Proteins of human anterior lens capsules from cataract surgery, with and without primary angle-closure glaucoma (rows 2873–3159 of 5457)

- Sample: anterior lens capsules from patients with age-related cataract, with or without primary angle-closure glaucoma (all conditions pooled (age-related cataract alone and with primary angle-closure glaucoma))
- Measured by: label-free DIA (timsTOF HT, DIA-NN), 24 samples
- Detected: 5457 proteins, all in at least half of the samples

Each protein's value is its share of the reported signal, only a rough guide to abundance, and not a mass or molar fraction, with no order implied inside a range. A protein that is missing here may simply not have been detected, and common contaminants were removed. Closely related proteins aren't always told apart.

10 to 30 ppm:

| gene | description |
| --- | --- |
| AASDHPPT | L-aminoadipate-semialdehyde dehydrogenase-phosphopantetheinyl transferase |
| ABCB8 | Mitochondrial potassium channel ATP-binding subunit |
| ABCD1 | ATP-binding cassette sub-family D member 1 |
| ABCF1 | ATP-binding cassette sub-family F member 1 |
| ABCF2 | ATP-binding cassette sub-family F member 2 |
| ABCF3 | ATP-binding cassette sub-family F member 3 |
| ACAD10 | Acyl-CoA dehydrogenase family member 10 |
| ACOX2 | Peroxisomal acyl-coenzyme A oxidase 2 |
| ACOX3 | Peroxisomal acyl-coenzyme A oxidase 3 |
| AFG2A | ATPase family gene 2 protein homolog A |
| ALDH4A1 | Delta-1-pyrroline-5-carboxylate dehydrogenase, mitochondrial |
| AMPD2 | AMP deaminase 2 |
| AMT | Aminomethyltransferase, mitochondrial |
| ANKRD17 | Ankyrin repeat domain-containing protein 17 |
| ANKRD28 | Serine/threonine-protein phosphatase 6 regulatory ankyrin repeat subunit A |
| ANXA9 | Annexin A9 |
| AP3M1 | AP-3 complex subunit mu-1 |
| APIP | Methylthioribulose-1-phosphate dehydratase |
| APLP2 | Amyloid beta precursor like protein 2 |
| APPL2 | DCC-interacting protein 13-beta |
| ARAF | Serine/threonine-protein kinase A-Raf |
| ARHGAP24 | Rho GTPase-activating protein 24 |
| ARHGAP28 | Rho GTPase-activating protein 28 |
| ARHGEF10 | Rho guanine nucleotide exchange factor 10 |
| ARHGEF12 | Rho guanine nucleotide exchange factor 12 |
| ARMT1 | Damage-control phosphatase ARMT1 |
| ASPSCR1 | Tether containing UBX domain for GLUT4 |
| ASTN2 | Astrotactin-2 |
| ATL2 | Atlastin-2 |
| ATM | Serine-protein kinase ATM |
| ATP1A2 | Sodium/potassium-transporting ATPase subunit alpha-2 |
| ATP6V1D | V-type proton ATPase subunit D |
| ATP6V1G2 | V-type proton ATPase subunit G 2 |
| ATRN | Attractin |
| ATXN2L | Ataxin-2-like protein |
| B3GAT3 | Galactosylgalactosylxylosylprotein 3-beta-glucuronosyltransferase 3 |
| B4GAT1 | Beta-1,4-glucuronyltransferase 1 |
| BCKDK | Branched-chain alpha-ketoacid dehydrogenase kinase |
| BID | BH3-interacting domain death agonist |
| BLOC1S1 | Biogenesis of lysosome-related organelles complex 1 subunit 1 |
| BLOC1S5 | Biogenesis of lysosome-related organelles complex 1 subunit 5 |
| BRCC3 | Lys-63-specific deubiquitinase BRCC36 |
| BTD | Biotinidase |
| C1S | Complement C1s subcomponent |
| CADPS | Calcium-dependent secretion activator 1 |
| CALCOCO1 | Calcium-binding and coiled-coil domain-containing protein 1 |
| CAPN5 | Calpain-5 |
| CARM1 | Histone-arginine methyltransferase CARM1 |
| CARMIL1 | F-actin-uncapping protein LRRC16A |
| CCDC127 | Coiled-coil domain-containing protein 127 |
| CCDC3 | Coiled-coil domain-containing protein 3 |
| CD276 | CD276 antigen |
| CD5L | CD5 antigen-like |
| CD63 | CD63 antigen |
| CDC23 | Cell division cycle protein 23 homolog |
| CDK2 | Cyclin-dependent kinase 2 |
| CEP44 | Centrosomal protein of 44 kDa |
| CFHR5 | Complement factor H-related protein 5 |
| CHMP1A | Charged multivesicular body protein 1a |
| CHMP2A | Charged multivesicular body protein 2a |
| CHORDC1 | Cysteine and histidine-rich domain-containing protein 1 |
| CLYBL | Citramalyl-CoA lyase, mitochondrial |
| CMC4 | Cx9C motif-containing protein 4 |
| CMTR1 | Cap-specific mRNA (nucleoside-2'-O-)-methyltransferase 1 |
| COLEC12 | Collectin-12 |
| COLGALT1 | Procollagen galactosyltransferase 1 |
| COMMD10 | COMM domain-containing protein 10 |
| COX5A | Cytochrome c oxidase subunit 5A, mitochondrial |
| CPT1A | Carnitine O-palmitoyltransferase 1, liver isoform |
| CPXM2 | Inactive carboxypeptidase-like protein X2 |
| CRB2 | Protein crumbs homolog 2 |
| CROCC | Rootletin |
| CRTAP | Cartilage-associated protein |
| CRYM | Ketimine reductase mu-crystallin |
| CSNK2A2 | Casein kinase II subunit alpha' |
| DAP | Death-associated protein 1 |
| DCTN6 | Dynactin subunit 6 |
| DDRGK1 | DDRGK domain-containing protein 1 |
| DDX23 | Probable ATP-dependent RNA helicase DDX23 |
| DDX41 | Probable ATP-dependent RNA helicase DDX41 |
| DDX46 | Probable ATP-dependent RNA helicase DDX46 |
| DERPC | Decreased expression in renal and prostate cancer protein |
| DIP2B | Disco-interacting protein 2 homolog B |
| DMAC2L | ATP synthase subunit s, mitochondrial |
| DNAJA3 | DnaJ homolog subfamily A member 3, mitochondrial |
| DNAJC10 | DnaJ homolog subfamily C member 10 |
| DNAJC5 | DnaJ homolog subfamily C member 5 |
| DNAJC7 | DnaJ homolog subfamily C member 7 |
| DSG2 | Desmoglein-2 |
| DYNC1I2 | Cytoplasmic dynein 1 intermediate chain 2 |
| DYRK1A | Dual specificity tyrosine-phosphorylation-regulated kinase 1A |
| EARS2 | Nondiscriminating glutamyl-tRNA synthetase EARS2, mitochondrial |
| EDF1 | Endothelial differentiation-related factor 1 |
| ELAPOR2 | Endosome/lysosome-associated apoptosis and autophagy regulator family member 2 |
| ELMOD2 | ELMO domain-containing protein 2 |
| ELP3 | Elongator complex protein 3 |
| EMC3 | ER membrane protein complex subunit 3 |
| ENAH | Protein enabled homolog |
| EPHB4 | Ephrin type-B receptor 4 |
| EPS8L2 | Epidermal growth factor receptor kinase substrate 8-like protein 2 |
| ETHE1 | Persulfide dioxygenase ETHE1, mitochondrial |
| F5 | Coagulation factor V |
| FAM210A | Protein FAM210A |
| FAM91A1 | Protein FAM91A1 |
| FBXO17 | F-box only protein 17 |
| FKBP7 | Peptidyl-prolyl cis-trans isomerase FKBP7 |
| FMNL2 | Formin-like protein 2 |
| FMO4 | Dimethylaniline monooxygenase [N-oxide-forming] 4 |
| FOXE3 | Forkhead box protein E3 |
| FTO | Alpha-ketoglutarate-dependent dioxygenase FTO |
| FUT3 | 3-galactosyl-N-acetylglucosaminide 4-alpha-L-fucosyltransferase FUT3 |
| GAMT | Guanidinoacetate N-methyltransferase |
| GAS7 | Growth arrest-specific protein 7 |
| GDAP1 | Ganglioside-induced differentiation-associated protein 1 |
| GFM2 | Ribosome-releasing factor 2, mitochondrial |
| GM2A | Ganglioside GM2 activator |
| GMPS | GMP synthase [glutamine-hydrolyzing] |
| GPD2 | Glycerol-3-phosphate dehydrogenase, mitochondrial |
| H1-10 | Histone H1.10 |
| H1-5 | Histone H1.5 |
| HBS1L | HBS1-like protein |
| HINT3 | Adenosine 5'-monophosphoramidase HINT3 |
| HMGA1 | High mobility group protein HMG-I/HMG-Y |
| HPR | Haptoglobin-related protein |
| HSPA13 | Heat shock 70 kDa protein 13 |
| HSPH1 | Heat shock protein 105 kDa |
| IDH3G | Isocitrate dehydrogenase [NAD] subunit gamma, mitochondrial |
| IFT27 | Intraflagellar transport protein 27 homolog |
| IGLV3-10 | Immunoglobulin lambda variable 3-10 |
| IGLV3-27 | Immunoglobulin lambda variable 3-27 |
| IGLV8-61 | Immunoglobulin lambda variable 8-61 |
| IMPACT | Protein IMPACT |
| INPPL1 | Phosphatidylinositol 3,4,5-trisphosphate 5-phosphatase 2 |
| JPH1 | Junctophilin-1 |
| KIF2A | Kinesin-like protein KIF2A |
| LDHD | Probable D-lactate dehydrogenase, mitochondrial |
| LIMCH1 | LIM and calponin homology domains-containing protein 1 |
| LLGL1 | Lethal(2) giant larvae protein homolog 1 |
| LMBRD2 | G-protein coupled receptor-associated protein LMBRD2 |
| LPCAT3 | Lysophospholipid acyltransferase 5 |
| LSAMP | Limbic system-associated membrane protein |
| LSM14A | Protein LSM14 homolog A |
| LUZP1 | Leucine zipper protein 1 |
| MAIP1 | m-AAA protease-interacting protein 1, mitochondrial |
| MAP2K4 | Dual specificity mitogen-activated protein kinase kinase 4 |
| MARK2 | Serine/threonine-protein kinase MARK2 |
| MATN2 | Matrilin-2 |
| MAVS | Mitochondrial antiviral-signaling protein |
| METRNL | Meteorin-like protein |
| MFAP5 | Microfibrillar-associated protein 5 |
| MFN1 | Mitofusin-1 |
| Mgu | Uroporphyrinogen-III synthase |
| MINPP1 | Multiple inositol polyphosphate phosphatase 1 |
| MOB4 | MOB-like protein phocein |
| MPC1 | Mitochondrial pyruvate carrier 1 |
| MPP7 | MAGUK p55 subfamily member 7 |
| MRPL13 | Large ribosomal subunit protein uL13m |
| MRPL17 | Large ribosomal subunit protein bL17m |
| MRPL18 | Large ribosomal subunit protein uL18m |
| MRPL24 | Large ribosomal subunit protein uL24m |
| MRPL3 | Large ribosomal subunit protein uL3m |
| MRPL34 | Large ribosomal subunit protein bL34m |
| MRPL41 | Large ribosomal subunit protein mL41 |
| MRPS10 | Small ribosomal subunit protein uS10m |
| MRPS15 | Small ribosomal subunit protein uS15m |
| MRPS26 | Small ribosomal subunit protein mS26 |
| MSRB2 | Methionine-R-sulfoxide reductase B2, mitochondrial |
| MSRB3 | Methionine-R-sulfoxide reductase B3 |
| MTFR1L | Mitochondrial fission regulator 1-like |
| MTHFS | 5-formyltetrahydrofolate cyclo-ligase |
| MYADM | Myeloid-associated differentiation marker |
| MYZAP | Myocardial zonula adherens protein |
| NAA35 | N-alpha-acetyltransferase 35, NatC auxiliary subunit |
| NCSTN | Nicastrin |
| NDUFAB1 | Acyl carrier protein, mitochondrial |
| NMNAT3 | Nicotinamide/nicotinic acid mononucleotide adenylyltransferase 3 |
| NT5C2 | Cytosolic purine 5'-nucleotidase |
| NUBP1 | Cytosolic Fe-S cluster assembly factor NUBP1 |
| NUP153 | Nuclear pore complex protein Nup153 |
| NUP85 | Nuclear pore complex protein Nup85 |
| NUP88 | Nuclear pore complex protein Nup88 |
| ODR4 | Protein odr-4 homolog |
| OGFR | Opioid growth factor receptor |
| OPLAH | 5-oxoprolinase |
| OSGEP | tRNA N6-adenosine threonylcarbamoyltransferase |
| P3H2 | Prolyl 3-hydroxylase 2 |
| PAX6 | Paired box protein Pax-6 |
| PCNA | Proliferating cell nuclear antigen |
| PDE12 | 2',5'-phosphodiesterase 12 |
| PES1 | Pescadillo homolog |
| PFAS | Phosphoribosylformylglycinamidine synthase |
| PGAM5 | Serine/threonine-protein phosphatase PGAM5, mitochondrial |
| PGGT1B | Geranylgeranyl transferase type-1 subunit beta |
| PHKA2 | Phosphorylase b kinase regulatory subunit alpha, liver isoform |
| PHKG2 | Phosphorylase b kinase gamma catalytic chain, liver/testis isoform |
| PIGT | GPI-anchor transamidase component PIGT |
| PIN4 | Peptidyl-prolyl cis-trans isomerase NIMA-interacting 4 |
| PMM2 | Phosphomannomutase 2 |
| PNPT1 | Polyribonucleotide nucleotidyltransferase 1, mitochondrial |
| POLR2B | DNA-directed RNA polymerase II subunit RPB2 |
| PPP1R13L | RelA-associated inhibitor |
| PPP2R2A | Serine/threonine-protein phosphatase 2A 55 kDa regulatory subunit B alpha isoform |
| PPP2R5D | Serine/threonine-protein phosphatase 2A 56 kDa regulatory subunit delta isoform |
| PPP4C | Serine/threonine-protein phosphatase 4 catalytic subunit |
| PRCP | Lysosomal Pro-X carboxypeptidase |
| PRKCA | Protein kinase C alpha type |
| PTCD3 | Small ribosomal subunit protein mS39 |
| PTP4A2 | Protein tyrosine phosphatase type IVA 2 |
| PYGL | Glycogen phosphorylase, liver form |
| PYGM | Glycogen phosphorylase, muscle form |
| PYM1 | Partner of Y14 and mago |
| PYROXD2 | Pyridine nucleotide-disulfide oxidoreductase domain-containing protein 2 |
| RAB43 | Ras-related protein Rab-43 |
| RABEP1 | Rab GTPase-binding effector protein 1 |
| RABGAP1 | Rab GTPase-activating protein 1 |
| RARRES2 | Retinoic acid receptor responder protein 2 |
| RDH14 | Retinol dehydrogenase 14 |
| RMDN1 | Regulator of microtubule dynamics protein 1 |
| RMND1 | Required for meiotic nuclear division protein 1 homolog |
| RNMT | mRNA cap guanine-N(7) methyltransferase |
| SAT2 | Thialysine N-epsilon-acetyltransferase |
| SCPEP1 | Retinoid-inducible serine carboxypeptidase |
| SEPTIN9 | Septin-9 |
| SERPINE2 | Glia-derived nexin |
| SF1 | Splicing factor 1 |
| SF3B6 | Splicing factor 3B subunit 6 |
| SGTB | Small glutamine-rich tetratricopeptide repeat-containing protein beta |
| SH2D4A | SH2 domain-containing protein 4A |
| SHPK | Sedoheptulokinase |
| SLC25A48 | Solute carrier family 25 member 48 |
| SLC39A11 | Zinc transporter ZIP11 |
| SMARCA1 | SWI/SNF-related matrix-associated actin-dependent regulator of chromatin subfamily A member 1 |
| SMCO3 | Single-pass membrane and coiled-coil domain-containing protein 3 |
| SNAP23 | Synaptosomal-associated protein 23 |
| SNX17 | Sorting nexin-17 |
| SNX9 | Sorting nexin-9 |
| SON | Protein SON |
| SPG21 | Maspardin |
| SRPK2 | SRSF protein kinase 2 |
| ST6GALNAC4 | Alpha-N-acetyl-neuraminyl-2,3-beta-galactosyl-1,3-N-acetyl-galactosaminide alpha-2,6-sialyltransferase |
| STK4 | Serine/threonine-protein kinase 4 |
| SULT1A1 | Sulfotransferase 1A1 |
| SUN2 | SUN domain-containing protein 2 |
| SUPT5H | Transcription elongation factor SPT5 |
| SYNGR1 | Synaptogyrin-1 |
| TAP2 | Antigen peptide transporter 2 |
| TAPBP | Tapasin |
| TBRG4 | FAST kinase domain-containing protein 4 |
| TCEAL5/TCEAL3 | Transcription elongation factor A protein-like 5 |
| TCOF1 | Treacle protein |
| TIAL1 | Nucleolysin TIAR |
| TM9SF4 | Transmembrane 9 superfamily member 4 |
| TMED5 | Transmembrane emp24 domain-containing protein 5 |
| TMEM160 | Transmembrane protein 160 |
| TMEM97 | Sigma intracellular receptor 2 |
| TMOD3 | Tropomodulin-3 |
| TP53BP1 | TP53-binding protein 1 |
| TRAPPC1 | Trafficking protein particle complex subunit 1 |
| TRAPPC12 | Trafficking protein particle complex subunit 12 |
| TRAPPC3 | Trafficking protein particle complex subunit 3 |
| TRAPPC5 | Trafficking protein particle complex subunit 5 |
| TRAPPC6B | Trafficking protein particle complex subunit 6B |
| TRIP10 | Cdc42-interacting protein 4 |
| TRUB1 | Pseudouridylate synthase TRUB1 |
| TXNL4A | Thioredoxin-like protein 4A |
| TXNRD1 | Thioredoxin reductase 1, cytoplasmic |
| TXNRD2 | Thioredoxin reductase 2, mitochondrial |
| U2SURP | U2 snRNP-associated SURP motif-containing protein |
| UBXN7 | UBX domain-containing protein 7 |
| USP15 | Ubiquitin carboxyl-terminal hydrolase 15 |
| VAT1L | Synaptic vesicle membrane protein VAT-1 homolog-like |
| VEZF1 | Vascular endothelial zinc finger 1 |
| VPS13A | Intermembrane lipid transfer protein VPS13A |
| VPS16 | Vacuolar protein sorting-associated protein 16 homolog |
| VPS33A | Vacuolar protein sorting-associated protein 33A |
| VPS39 | Vam6/Vps39-like protein |
| VTI1B | Vesicle transport through interaction with t-SNAREs homolog 1B |
| WASH4P | Putative WAS protein family homolog 4 |
| WDFY1 | WD repeat and FYVE domain-containing protein 1 |
| WDR11 | WD repeat-containing protein 11 |
| WDR13 | WD repeat-containing protein 13 |
| WDR5 | WD repeat-containing protein 5 |
| YTHDF3 | YTH domain-containing family protein 3 |
| YY1/YY2 | Transcriptional repressor protein YY1 |
| ZCCHC3 | Zinc finger CCHC domain-containing protein 3 |
| ZMAT4 | Zinc finger matrin-type protein 4 |
| ZNF638 | Zinc finger protein 638 |